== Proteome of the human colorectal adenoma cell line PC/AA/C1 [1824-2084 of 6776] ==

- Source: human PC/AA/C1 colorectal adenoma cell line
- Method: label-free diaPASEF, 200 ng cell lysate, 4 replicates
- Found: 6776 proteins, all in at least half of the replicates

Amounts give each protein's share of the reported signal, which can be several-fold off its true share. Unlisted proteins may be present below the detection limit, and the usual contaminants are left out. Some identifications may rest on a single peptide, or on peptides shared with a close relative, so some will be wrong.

Gene,Protein name,Abundance (ppm)
WDR12,Ribosome biogenesis protein WDR12,76
ANKHD1,Ankyrin repeat and KH domain-containing protein 1,76
ITGA3,Integrin alpha-3,76
C1D,Nuclear nucleic acid-binding protein C1D,76
EXOSC5,Exosome complex component RRP46,76
TNIP1,TNFAIP3-interacting protein 1,76
ARHGEF5,Rho guanine nucleotide exchange factor 5,76
RUFY1,RUN and FYVE domain-containing protein 1,76
RPL19,Large ribosomal subunit protein eL19,76
MAP1B,Microtubule-associated protein 1B,75
HM13,Signal peptide peptidase,75
GNB2,Guanine nucleotide-binding protein G(I)/G(S)/G(T) subunit beta-2,75
KDF1,Keratinocyte differentiation factor 1,75
NRF1,Nuclear respiratory factor 1,75
C19orf25,UPF0449 protein C19orf25,75
TM9SF3,Transmembrane 9 superfamily member 3,75
RNH1,Ribonuclease inhibitor,75
HDDC2,5'-deoxynucleotidase HDDC2,75
KALRN,Kalirin,75
MYG1,MYG1 exonuclease,75
HADHA,"Trifunctional enzyme subunit alpha, mitochondrial",75
NDUFB9,NADH dehydrogenase [ubiquinone] 1 beta subcomplex subunit 9,75
VPS4A,Vacuolar protein sorting-associated protein 4A,75
SFXN3,Sideroflexin-3,74
LYN,Tyrosine-protein kinase Lyn,74
RARS1,"Arginine--tRNA ligase, cytoplasmic",74
AKAP8L,A-kinase anchor protein 8-like,74
CD82,CD82 antigen,74
CD2AP,CD2-associated protein,74
ZNF703,Zinc finger protein 703,74
TIMM22,Mitochondrial import inner membrane translocase subunit Tim22,74
ATP5MF,"ATP synthase F(0) complex subunit f, mitochondrial",74
EIF3B,Eukaryotic translation initiation factor 3 subunit B,74
ERLIN1,Erlin-1,74
ATP6V0D1,V-type proton ATPase subunit d 1,74
PTGFRN,Prostaglandin F2 receptor negative regulator,74
ADI1,Acireductone dioxygenase,74
C1orf52,UPF0690 protein C1orf52,74
RAI14,Ankycorbin,74
KCNE3,Potassium voltage-gated channel subfamily E member 3,74
PRR15L,Proline-rich protein 15-like protein,74
GEMIN6,Gem-associated protein 6,73
ALG13,UDP-N-acetylglucosamine transferase subunit ALG13,73
PSMA3,Proteasome subunit alpha type-3,73
TUBA4B,Tubulin-like protein alpha-4B,73
TPM2,Tropomyosin beta chain,73
HDAC2,Histone deacetylase 2,73
LRPPRC,"Leucine-rich PPR motif-containing protein, mitochondrial",73
RALY,RNA-binding protein Raly,73
SND1,Staphylococcal nuclease domain-containing protein 1,73
ASS1,Argininosuccinate synthase,73
DNAJA1,DnaJ homolog subfamily A member 1,73
ADAR,Double-stranded RNA-specific adenosine deaminase,73
ATXN3,Ataxin-3,72
COMT,Catechol O-methyltransferase,72
EPS8L2,Epidermal growth factor receptor kinase substrate 8-like protein 2,72
BRD10,Uncharacterized bromodomain-containing protein 10,72
PLCH1,"1-phosphatidylinositol 4,5-bisphosphate phosphodiesterase eta-1",72
ZMYND8,MYND-type zinc finger-containing chromatin reader ZMYND8,72
ATP5MJ,"ATP synthase F(0) complex subunit j, mitochondrial",72
TSC22D4,TSC22 domain family protein 4,72
CPNE3,Copine-3,72
TMEM205,Transmembrane protein 205,72
KLC1,Kinesin light chain 1,72
ACYP2,Acylphosphatase-2,72
RPS24,Small ribosomal subunit protein eS24,72
SP3,Transcription factor Sp3,72
COQ7,"NADPH-dependent 3-demethoxyubiquinone 3-hydroxylase, mitochondrial",72
RAP1BL/RAP1B,Ras-related protein Rap-1b-like protein,72
PDLIM7,PDZ and LIM domain protein 7,72
EIF5,Eukaryotic translation initiation factor 5,72
RFC4,Replication factor C subunit 4,72
COX6C,Cytochrome c oxidase subunit 6C,71
GMNN,Geminin,71
WDR81,WD repeat-containing protein 81,71
NOPCHAP1,NOP protein chaperone 1,71
CCDC124,Coiled-coil domain-containing protein 124,71
ATXN2,Ataxin-2,71
AFDN,Afadin,71
PDHA1,"Pyruvate dehydrogenase E1 component subunit alpha, somatic form, mitochondrial",71
SRPRB,Signal recognition particle receptor subunit beta,71
C6orf132,Uncharacterized protein C6orf132,71
CEBPB,CCAAT/enhancer-binding protein beta,71
PPIL3,Peptidyl-prolyl cis-trans isomerase-like 3,71
SPRY4,Protein sprouty homolog 4,71
PNN,Pinin,71
FUT11,GDP-fucose protein O-fucosyltransferase 4,71
LIPA,Lysosomal acid lipase/cholesteryl ester hydrolase,71
RNF2,E3 ubiquitin-protein ligase RING2,71
THUMPD1,THUMP domain-containing protein 1,71
ZFAND5,AN1-type zinc finger protein 5,71
ECE1,Endothelin-converting enzyme 1,70
SERPINB1,Leukocyte elastase inhibitor,70
URI1,Unconventional prefoldin RPB5 interactor 1,70
DAD1,Dolichyl-diphosphooligosaccharide--protein glycosyltransferase subunit DAD1,70
ITGB6,Integrin beta-6,70
MTHFD1L,"Monofunctional C1-tetrahydrofolate synthase, mitochondrial",70
ANAPC13,Anaphase-promoting complex subunit 13,70
NCOR1,Nuclear receptor corepressor 1,70
ITM2B,Integral membrane protein 2B,69
FLOT1,Flotillin-1,69
ECH1,"Delta(3,5)-Delta(2,4)-dienoyl-CoA isomerase, mitochondrial",69
UBE2Z,Ubiquitin-conjugating enzyme E2 Z,69
SLC6A14,Sodium- and chloride-dependent neutral and basic amino acid transporter B(0+),69
IDUA,Alpha-L-iduronidase,69
ZRANB2,Zinc finger Ran-binding domain-containing protein 2,69
UQCRC2,"Cytochrome b-c1 complex subunit 2, mitochondrial",69
TLN1,Talin-1,69
SS18L2,SS18-like protein 2,69
CRB3,Protein crumbs homolog 3,69
SRA1,Steroid receptor RNA activator 1,69
APEH,Acylamino-acid-releasing enzyme,69
LACTB2,Endoribonuclease LACTB2,69
TMEM30B,Cell cycle control protein 50B,69
TARS1,"Threonine--tRNA ligase 1, cytoplasmic",69
SMNDC1,Survival of motor neuron-related-splicing factor 30,69
LSM1,U6 snRNA-associated Sm-like protein LSm1,69
EPHA2,Ephrin type-A receptor 2,69
NSRP1,Nuclear speckle splicing regulatory protein 1,69
ADO,2-aminoethanethiol dioxygenase,69
PPIG,Peptidyl-prolyl cis-trans isomerase G,69
MED4,Mediator of RNA polymerase II transcription subunit 4,69
LAMA3,Laminin subunit alpha-3,69
RFXANK,DNA-binding protein RFXANK,69
IPO5,Importin-5,69
SREK1,Splicing regulatory glutamine/lysine-rich protein 1,68
HSD17B12,Very-long-chain 3-oxoacyl-CoA reductase,68
RAB11FIP1,Rab11 family-interacting protein 1,68
MRPL23,Large ribosomal subunit protein uL23m,68
FBL,rRNA 2'-O-methyltransferase fibrillarin,68
SHF,Src homology 2 domain containing F,68
WDR18,WD repeat-containing protein 18,68
SPINDOC,Spindlin interactor and repressor of chromatin-binding protein,68
USP10,Ubiquitin carboxyl-terminal hydrolase 10,68
FMC1,Protein FMC1 homolog,68
AFTPH,Aftiphilin,68
THYN1,Thymocyte nuclear protein 1,68
FUCA2,Plasma alpha-L-fucosidase,68
GLA,Alpha-galactosidase A,68
PET100,"Protein PET100 homolog, mitochondrial",68
SRM,Spermidine synthase,68
MAGOHB,Protein mago nashi homolog 2,68
UBA2,SUMO-activating enzyme subunit 2,68
LARP4B,La-related protein 4B,68
FILIP1L,Filamin A-interacting protein 1-like,67
EIF3G,Eukaryotic translation initiation factor 3 subunit G,67
SUCLA2,"Succinate--CoA ligase [ADP-forming] subunit beta, mitochondrial",67
ADPRS,ADP-ribosylhydrolase ARH3,67
PITRM1,"Presequence protease, mitochondrial",67
PSMA6,Proteasome subunit alpha type-6,67
CNDP2,Cytosolic non-specific dipeptidase,67
HOOK1,Protein Hook homolog 1,67
HAS1,Hyaluronan synthase 1,67
MRFAP1,MORF4 family-associated protein 1,67
SIPA1L3,Signal-induced proliferation-associated 1-like protein 3,67
CCT4,T-complex protein 1 subunit delta,66
GADD45GIP1,Large ribosomal subunit protein mL64,66
KIAA1191,Putative monooxygenase p33MONOX,66
RMDN3,Regulator of microtubule dynamics protein 3,66
RNF214,RING finger protein 214,66
HOOK3,Protein Hook homolog 3,66
TMEM179B,Transmembrane protein 179B,66
CISD2,CDGSH iron-sulfur domain-containing protein 2,66
SUGP1,SURP and G-patch domain-containing protein 1,66
CDC42EP4,Cdc42 effector protein 4,66
HOXB8,Homeobox protein Hox-B8,66
FOSL2,Fos-related antigen 2,66
RPRD2,Regulation of nuclear pre-mRNA domain-containing protein 2,66
PMM2,Phosphomannomutase 2,66
PAGR1,PAXIP1-associated glutamate-rich protein 1,66
ACBD6,Acyl-CoA-binding domain-containing protein 6,66
PCCA,"Propionyl-CoA carboxylase alpha chain, mitochondrial",66
VPS37C,Vacuolar protein sorting-associated protein 37C,66
PLPP3,Phospholipid phosphatase 3,65
FHL3,Four and a half LIM domains protein 3,65
NDE1,Nuclear distribution protein nudE homolog 1,65
CTBS,Di-N-acetylchitobiase,65
HAX1,HCLS1-associated protein X-1,65
EPB41L1,Band 4.1-like protein 1,65
KPNA4,Importin subunit alpha-3,65
ZSCAN18,Zinc finger and SCAN domain-containing protein 18,65
AGRN,Agrin,65
SNX15,Sorting nexin-15,65
PRCC,Proline-rich protein PRCC,65
UQCR11,Cytochrome b-c1 complex subunit 10,65
GDI2,Rab GDP dissociation inhibitor beta,65
FLYWCH2,FLYWCH family member 2,65
NDUFA12,NADH dehydrogenase [ubiquinone] 1 alpha subcomplex subunit 12,65
SEC31A,Protein transport protein Sec31A,65
MRPS27,Small ribosomal subunit protein mS27,65
VKORC1L1,Vitamin K epoxide reductase complex subunit 1-like protein 1,65
AKAP12,A-kinase anchor protein 12,65
ERGIC3,Endoplasmic reticulum-Golgi intermediate compartment protein 3,65
HGH1,Protein HGH1 homolog,65
GSPT1,Eukaryotic peptide chain release factor GTP-binding subunit ERF3A,65
XRCC4,DNA repair protein XRCC4,65
ACE2,Angiotensin-converting enzyme 2,65
PSMD11,26S proteasome non-ATPase regulatory subunit 11,64
MPRIP,Myosin phosphatase Rho-interacting protein,64
H1-10,Histone H1.10,64
PPP1R7,Protein phosphatase 1 regulatory subunit 7,64
CTTNBP2NL,CTTNBP2 N-terminal-like protein,64
LUC7L2,Putative RNA-binding protein Luc7-like 2,64
DNAJC9,DnaJ homolog subfamily C member 9,64
MRRF,"Ribosome-recycling factor, mitochondrial",64
LRRIQ3,Leucine-rich repeat and IQ domain-containing protein 3,64
DDX6,Probable ATP-dependent RNA helicase DDX6,64
DCP1A,mRNA-decapping enzyme 1A,64
SQOR,"Sulfide:quinone oxidoreductase, mitochondrial",64
STAU1,Double-stranded RNA-binding protein Staufen homolog 1,64
LSS,Lanosterol synthase,64
FOXO3,Forkhead box protein O3,64
UBAP1,Ubiquitin-associated protein 1,64
ERICH5,Glutamate-rich protein 5,64
ITGAV,Integrin alpha-V,64
PSMA4,Proteasome subunit alpha type-4,64
KLF5,Krueppel-like factor 5,64
PSMB7,Proteasome subunit beta type-7,64
PDCL3,Phosducin-like protein 3,64
ZFP36L2,mRNA decay activator protein ZFP36L2,63
IFITM3,Interferon-induced transmembrane protein 3,63
MRPS18C,Small ribosomal subunit protein bS18m,63
ARF6,ADP-ribosylation factor 6,63
EIF3A,Eukaryotic translation initiation factor 3 subunit A,63
COPS4,COP9 signalosome complex subunit 4,63
CISD1,CDGSH iron-sulfur domain-containing protein 1,63
CLCC1,Chloride channel CLIC-like protein 1,63
C1orf198,Uncharacterized protein C1orf198,63
SIGIRR,Single Ig IL-1-related receptor,63
PSMD1,26S proteasome non-ATPase regulatory subunit 1,63
L1CAM,Neural cell adhesion molecule L1,63
PTPRA,Receptor-type tyrosine-protein phosphatase alpha,62
RBM38,RNA-binding protein 38,62
CLDN1,Claudin-1,62
BRI3BP,BRI3-binding protein,62
PES1,Pescadillo homolog,62
TIMM50,Mitochondrial import inner membrane translocase subunit TIM50,62
NIPSNAP2,Protein NipSnap homolog 2,62
RPL35,Large ribosomal subunit protein uL29,62
LZTFL1,Leucine zipper transcription factor-like protein 1,62
TSFM,"Elongation factor Ts, mitochondrial",62
B4GALT5,"Beta-1,4-galactosyltransferase 5",62
ALG5,Dolichyl-phosphate beta-glucosyltransferase,62
BAIAP2L1,BAR/IMD domain-containing adapter protein 2-like 1,62
MBP,Myelin basic protein,61
NANS,N-acetylneuraminate-9-phosphate synthase,61
AP1B1,AP-1 complex subunit beta-1,61
ACADVL,"Very long-chain specific acyl-CoA dehydrogenase, mitochondrial",61
RABIF,Guanine nucleotide exchange factor MSS4,61
SRC,Proto-oncogene tyrosine-protein kinase Src,61
SIRT3,"NAD-dependent protein deacetylase sirtuin-3, mitochondrial",61
HNRNPR,Heterogeneous nuclear ribonucleoprotein R,61
CCDC174,Coiled-coil domain-containing protein 174,61
ABCB1,ATP-dependent translocase ABCB1,61
FYN,Tyrosine-protein kinase Fyn,61
SUPT7L,STAGA complex 65 subunit gamma,61
DESI1,Desumoylating isopeptidase 1,61
MLPH,Melanophilin,61
LGALSL,Galectin-related protein,61
TMED4,Transmembrane emp24 domain-containing protein 4,61
FEN1,Flap endonuclease 1,61